# STX16 (Syntaxin-16), Homo sapiens [O14662] (entries 1 to 203 of 406)

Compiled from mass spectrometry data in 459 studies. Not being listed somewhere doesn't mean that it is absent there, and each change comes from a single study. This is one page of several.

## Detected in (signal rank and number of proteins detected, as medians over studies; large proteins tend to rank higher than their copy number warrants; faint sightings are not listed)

- A549-ACE2 cells (Homo sapiens with Severe acute respiratory syndrome coronavirus 2) [#850 of 5700 (1 study)]
- A549-ACE2 cells (Homo sapiens with Severe acute respiratory syndrome-related coronavirus) [#1100 of 5700 (1 study)]
- jejunal enteroids [#1200 of 6700 (1 study)]
- HBLAK cells [#860 of 2400 (1 study)]
- jejunal enterocytes [#1500 of 6200 (1 study)]
- A549-ACE2 cells [#1500 of 5700 (1 study)]
- pheochromocytoma cells [#1200 of 3600 (1 study)]
- bronchial epithelial cells (Homo sapiens with Severe acute respiratory syndrome-related coronavirus) [#1500 of 5400 (1 study)]
- COR-L24 cells [#2000 of 8500 (1 study)]
- bronchial epithelial cells [#1700 of 5500 (1 study)]
- skin organoid epidermis [#2000 of 7100 (1 study)]
- jejunal mucosa [#1900 of 6400 (1 study)]
- bronchial epithelial cells (Homo sapiens with Severe acute respiratory syndrome coronavirus 2) [#1800 of 5400 (1 study)]
- NB1 cells [#2200 of 8300 (2 studies, 1500 to 3000)]
- BT-474 cells [#1900 of 6100 (3 studies, 1500 to 2800)]
- BxPC-3 cells [#1400 of 3400 (2 studies, 1300 to 1600)]
- placental villi (Homo sapiens with Zika virus) [#1600 of 3200 (1 study)]
- TT cells [#2600 of 8100 (1 study)]
- HMC3 cells [#2600 of 8100 (2 studies, 1300 to 3900)]
- astrocytes (Homo sapiens with Human immunodeficiency virus 1 with Severe acute respiratory syndrome coronavirus 2) [#2200 of 5600 (1 study)]
- 2-cell embryo [#2300 of 6100 (1 study)]
- medulloblastoma tumor [#2700 of 8300 (1 study)]
- astrocytes (Homo sapiens with Severe acute respiratory syndrome coronavirus 2) [#2200 of 5600 (1 study)]
- aortic smooth muscle cells [#2200 of 5300 (1 study)]
- KYSE-270 cells [#2700 of 8300 (1 study)]
- articular chondrocytes [#2600 of 7200 (1 study)]
- iPSC-derived endothelial cells [#2500 of 6700 (1 study)]
- stem cell-derived islets [#2100 of 4700 (1 study)]
- iPSC-derived cortical neurons [#2100 of 4600 (1 study)]
- placental villi [#1800 of 3200 (1 study)]
- pancreatic cancer cells [#2600 of 7000 (2 studies, 2500 to 2700)]
- intestine [#1600 of 2600 (1 study)]
- MCF7 cells [#2200 of 4800 (26 studies, middle half 1800 to 2500)]
- SU.86.86 cells [#2800 of 7900 (1 study)]
- bile duct [#2100 of 4600 (1 study)]
- MCF7-TR cells [#1800 of 3100 (1 study)]
- premotor cortex [#2000 of 3700 (1 study)]
- astrocytes [#2500 of 5600 (1 study)]
- platelets [#2000 of 3500 (4 studies, 1800 to 2300)]
- glioma stem cells [#2800 of 7000 (3 studies, 2400 to 6900)]
- iPSC-derived cardiomyocytes [#2600 of 6200 (3 studies, 2200 to 3300)]
- epithelial cells [#1800 of 2900 (1 study)]
- SK-N-BE(2)-C cells [#2300 of 4700 (1 study)]
- U-87 MG cells [#3000 of 7900 (2 studies, 2400 to 3600)]
- CD4+ T cells [#3000 of 7700 (2 studies, 2500 to 3500)]
- hippocampal graft (Homo sapiens with Mus musculus) [#3000 of 7600 (1 study)]
- blood [#2000 of 3400 (1 study)]
- soleus muscle [#2600 of 5800 (1 study)]
- AML cells [#2600 of 5700 (2 studies, 1700 to 3500)]
- peripheral blood mononuclear cells [#2800 of 6300 (3 studies, 2600 to 4300)]
- THP-1 macrophages [#2600 of 5500 (2 studies, 2300 to 2900)]
- iPSC-derived neural cells [#3200 of 8300 (1 study)]
- iPSC-derived dopaminergic neurons [#3400 of 8800 (1 study)]
- BT-20 cells [#2800 of 6000 (2 studies, 2400 to 3200)]
- BeWo b30 cells [#2100 of 3400 (1 study)]
- SK-MEL-28 cells [#3800 of 11000 (1 study)]
- T-REx-293 cells [#3500 of 8900 (1 study)]
- proximal tubular epithelial cells [#2900 of 6400 (1 study)]
- MAST109 cells [#3400 of 8700 (1 study)]
- medulloblastoma [#3200 of 7700 (2 studies, 2700 to 3800)]
- glioblastoma primary cells [#2100 of 3200 (1 study)]
- NCI-H660 cells [#3600 of 9500 (1 study)]
- pericytes (Homo sapiens with Severe acute respiratory syndrome coronavirus 2) [#3000 of 6500 (1 study)]
- KCNR cells [#3500 of 8700 (1 study)]
- HT-29 cells [#3500 of 9100 (3 studies, 3500 to 5300)]
- pancreatic islets [#3100 of 6900 (1 study)]
- endothelial colony forming cells [#3400 of 8300 (1 study)]
- 1BR3-hTERT cells [#3200 of 7400 (1 study)]
- DKFZ-BT40 cells [#2800 of 5600 (1 study)]
- A431 cells [#3400 of 7900 (3 studies, 2500 to 4200)]
- patient-derived tumoroids [#3100 of 6600 (1 study)]
- iPSC-derived retinal pigment epithelium [#3300 of 7600 (1 study)]
- N/TERT-1 keratinocytes [#3200 of 6900 (1 study)]
- pericytes (Homo sapiens with Human immunodeficiency virus 1 with Severe acute respiratory syndrome coronavirus 2) [#3100 of 6500 (1 study)]
- mesangial cells [#3200 of 6800 (1 study)]
- hepatic stellate cells [#3100 of 6400 (1 study)]
- microglia [#3300 of 7200 (1 study)]
- Mast97 cells [#3600 of 8700 (1 study)]
- CA1 region of hippocampus [#2800 of 5300 (1 study)]
- VL-17A cells [#3100 of 6100 (1 study)]
- cerebellum [#2300 of 3300 (1 study)]
- cardiac organoids [#2500 of 3900 (1 study)]
- T47D cells [#3000 of 5600 (3 studies, 2000 to 3700)]
- differentiated neural progenitor cells [#3100 of 5900 (1 study)]
- NCI-H2030 cells [#3600 of 7900 (1 study)]
- granulosa cells [#2700 of 4600 (1 study)]
- enteroids [#3200 of 6300 (1 study)]
- subcutaneous adipose tissue [#2800 of 4800 (2 studies, 2100 to 3500)]
- LNCaP cells [#3300 of 6600 (3 studies, 3100 to 4300)]
- monocyte-derived macrophages [#3100 of 5800 (4 studies, 640 to 3300)]
- RC-K8 cells [#3600 of 7800 (1 study)]
- PEO1 cells [#3200 of 6300 (1 study)]
- MRC-5 cells [#3100 of 5900 (1 study)]
- placenta barrier model [#3400 of 7000 (1 study)]
- dermal fibroblasts [#3000 of 5400 (4 studies, 2100 to 3400)]
- SNU-387 cells [#3200 of 6300 (2 studies, 3000 to 3500)]
- HMy2.C1R cells [#3600 of 7700 (1 study)]
- hippocampus [#3000 of 5300 (1 study)]
- colorectal cancer organoids [#3300 of 6300 (2 studies, 2800 to 3700)]
- SK-BR-3 cells [#3100 of 5700 (2 studies, 2900 to 3300)]
- 22Rv1 cells [#2900 of 4900 (3 studies, 2400 to 4400)]
- MRC-5 cells (Homo sapiens with Simian adenovirus Y25 with Severe acute respiratory syndrome coronavirus 2) [#3200 of 5900 (1 study)]
- cerebral cortex [#3100 of 5500 (1 study)]
- temporal artery [#2700 of 4200 (1 study)]
- pancreatic tumor [#3600 of 7600 (1 study)]
- HCT-15 cells [#3200 of 5900 (2 studies, 2700 to 3600)]
- OVCAR-3 cells [#3900 of 8700 (2 studies, 3600 to 4200)]
- cultured adipocytes [#3200 of 6000 (1 study)]
- DKFZ-BT66 cells [#3200 of 5700 (1 study)]
- colorectal tumor [#3700 of 8000 (2 studies, 1600 to 5800)]
- synovial membrane [#3500 of 7000 (1 study)]
- EBC-1 cells [#3000 of 5000 (2 studies, 1400 to 4500)]
- exocrine pancreas [#3500 of 6700 (1 study)]
- leukemic stem/progenitor cells [#3700 of 7800 (1 study)]
- H4 cells [#3000 of 5100 (1 study)]
- cerebral organoids [#3600 of 7200 (2 studies, 2900 to 4200)]
- OE33 cells [#3100 of 5500 (1 study)]
- breast [#3600 of 7300 (1 study)]
- brain [#3100 of 5500 (2 studies, 2800 to 3500)]
- liver [#3200 of 5600 (3 studies, 2000 to 3400)]
- pancreatic neuroendocrine neoplasm [#3600 of 7000 (1 study)]
- MDA-MB-231-LM2 cells [#3200 of 5600 (1 study)]
- Calu-3 cells [#3700 of 7400 (1 study)]
- pancreatic duct-like organoids [#2700 of 3900 (1 study)]
- occipital cortex [#2700 of 3800 (1 study)]
- induced hepatocytes [#3300 of 5900 (1 study)]
- intestinal epithelial cell monolayers [#3200 of 5500 (1 study)]
- SK-MEL-2 cells [#3900 of 8000 (1 study)]
- keratinocytes [#2800 of 4200 (2 studies, 2700 to 2900)]
- germinal vesicle oocytes [#3400 of 6000 (1 study)]
- pericytes [#3500 of 6500 (1 study)]
- hESC-derived organoids [#3700 of 7200 (1 study)]
- entorhinal cortex [#3000 of 4800 (1 study)]
- substantia nigra [#3200 of 5200 (1 study)]
- breast tumor [#3100 of 4900 (1 study)]
- NCI-H1975 cells [#3900 of 7900 (1 study)]
- SH-SY5Y cells [#4100 of 8400 (9 studies, middle half 3800 to 4500)]
- OECM-1 cells [#3600 of 6700 (1 study)]
- MCF10A cells [#3600 of 6800 (6 studies, 1100 to 5000)]
- MM.1S cells [#3700 of 7000 (3 studies, 3500 to 4900)]
- dermal microvascular endothelial cells [#3600 of 6500 (1 study)]
- pancreas [#3500 of 6200 (3 studies, 1200 to 3800)]
- cortical organoids [#3100 of 4900 (2 studies, 3000 to 3200)]
- GAMG cells [#3700 of 7000 (2 studies, 3500 to 4000)]
- SW1463 cells [#4200 of 8600 (1 study)]
- RD cells [#3900 of 7700 (2 studies, 3500 to 4400)]
- 143B cells [#3000 of 4500 (1 study)]
- induced pluripotent stem cells [#4000 of 7800 (7 studies, 2200 to 5000)]
- ARPE-19 cells [#4100 of 8300 (1 study)]
- HepG2 cells [#4100 of 8200 (9 studies, middle half 3800 to 4700)]
- mesenchymal stem cells [#3800 of 6800 (1 study)]
- AsPC-1 cells [#3700 of 6700 (1 study)]
- A673 cells [#3600 of 6300 (1 study)]
- U2OS cells [#3700 of 6700 (10 studies, middle half 3200 to 4100)]
- GSC456 glioblastoma stem cells [#3800 of 7000 (1 study)]
- T cells [#3300 of 5100 (1 study)]
- cultured breast cell line [#3800 of 6900 (1 study)]
- bone marrow mesenchymal stem cells [#3900 of 7100 (1 study)]
- MIA PaCa-2 cells [#3600 of 6100 (5 studies, 2600 to 4200)]
- OVCAR-8 cells [#3600 of 6000 (1 study)]
- oral squamous cell carcinoma [#3100 of 4600 (1 study)]
- Hep3B2.1-7 cells [#3800 of 6600 (1 study)]
- AC16 cells [#3700 of 6500 (2 studies, 3600 to 3900)]
- iPSC-derived cardiac cells [#3900 of 6800 (1 study)]
- iPSC-derived midbrain dopaminergic neurons [#3800 of 6800 (2 studies, 3600 to 4100)]
- iPSC-derived neurons [#4100 of 7600 (2 studies, 3500 to 4600)]
- SK-N-BE(2) cells [#3800 of 6800 (2 studies, 3500 to 4200)]
- A375 cells [#3600 of 6000 (10 studies, middle half 3200 to 3900)]
- K562 cells [#3900 of 7000 (10 studies, middle half 3400 to 4100)]
- LNCaP AI cells [#3800 of 6700 (1 study)]
- SNU-423 cells [#3800 of 6600 (1 study)]
- kidney tubular epithelial cells [#4500 of 9200 (1 study)]
- HT-1080 cells [#4200 of 8200 (1 study)]
- liver spheroids [#3600 of 5900 (1 study)]
- intestinal organoid monolayers (Homo sapiens with microbial community) [#3700 of 6300 (1 study)]
- PC-3 cells [#4100 of 7500 (5 studies, 2300 to 4200)]
- Caco-2 cells [#3900 of 6800 (3 studies, 1500 to 4400)]
- MEG-01 cells [#4100 of 7400 (1 study)]
- iPSC-derived cardioids [#3200 of 4600 (1 study)]
- perirhinal cortex [#3300 of 4900 (1 study)]
- cholangiocytes [#4100 of 7500 (1 study)]
- osteoblasts [#4000 of 7100 (1 study)]
- PSN1 cells [#4500 of 8900 (1 study)]
- kidney tubules [#3300 of 5000 (1 study)]
- temporal cortex [#3500 of 5300 (1 study)]
- WM239A cells [#4000 of 7100 (1 study)]
- SUM159PT cells [#3700 of 6000 (2 studies, 3200 to 4100)]
- skin fibroblasts [#3900 of 6800 (2 studies, 2700 to 5100)]
- SET-2 cells [#3700 of 5900 (1 study)]
- osteosarcoma cells [#4000 of 7100 (1 study)]
- Calu-3 cells (Homo sapiens with Severe acute respiratory syndrome coronavirus 2) [#4100 of 7400 (2 studies, 3900 to 4300)]
- dentate gyrus [#3300 of 4900 (1 study)]
- DLD-1 cells [#4500 of 8900 (3 studies, 4100 to 5200)]
- NCI-H929 cells [#4400 of 8500 (1 study)]
- white matter [#4000 of 6900 (1 study)]
- tonsil [#3400 of 5000 (1 study)]
- BLM cells [#4200 of 7700 (1 study)]
- SK-MEL-147 cells [#4300 of 8000 (1 study)]
- peripheral blood leukemia cells [#3600 of 5600 (2 studies, 3600 to 3700)]
- NCI-H1568 cells [#4100 of 7200 (1 study)]
- SW1990 cells [#4000 of 7000 (1 study)]
- telencephalic organoids [#3700 of 5900 (1 study)]
- Kasumi-1 cells [#3500 of 5200 (2 studies, 2900 to 4100)]